== atn-1 (Alpha-actinin, sarcomeric) in Caenorhabditis elegans ==

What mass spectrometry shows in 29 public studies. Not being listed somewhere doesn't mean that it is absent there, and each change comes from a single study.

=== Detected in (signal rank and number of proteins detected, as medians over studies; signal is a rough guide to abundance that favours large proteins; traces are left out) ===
- adult worm	#120 of 2100 (1 study)
- young adult	#170 of 3000 (4 studies, 100 to 2800)
- whole animal	#340 of 4300 (5 studies, 180 to 580)
- L4 larva	#260 of 1700 (1 study)
- whole body	#620 of 4700 (7 studies, 360 to 1000)
- whole organism	#570 of 3800 (7 studies, 170 to 980)
- dauer larva	#560 of 3100 (1 study)
- larva	#670 of 3300 (1 study)
- whole worm	#980 of 1400 (1 study)
- intestine	#1500 of 2200 (1 study)

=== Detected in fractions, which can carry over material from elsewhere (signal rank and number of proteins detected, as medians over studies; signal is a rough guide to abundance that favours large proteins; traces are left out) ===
- whole animal, insoluble fraction	#110 of 3900 (1 study)
- whole-animal lysate, soluble fraction	#810 of 4000 (1 study)

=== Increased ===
- whole wild-type Caenorhabditis elegans worms grown on E. coli | metformin (100 mM) vs untreated, in wild-type worms | 1.5x (n=3)

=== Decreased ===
- whole adult C. elegans worms | day 15 vs day 1 of adulthood, wild type | 1.6x (n=4)

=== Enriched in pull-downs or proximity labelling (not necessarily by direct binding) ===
- oligo(dT) pull-downs from young adult wild-type Caenorhabditis elegans worms | UV-crosslinked vs non-crosslinked oligo(dT) capture, wild type | 8.3x (n=2)

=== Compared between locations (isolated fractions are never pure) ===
- Caenorhabditis elegans | gonad vs intestine, single-worm tissue | quantified only in intestine, 1 worm (n=6)
- Caenorhabditis elegans | gonad vs intestine, tissue pooled from five worms | 79x lower (n=4)
- Caenorhabditis elegans | gonad vs intestine | quantified only in intestine (n=3)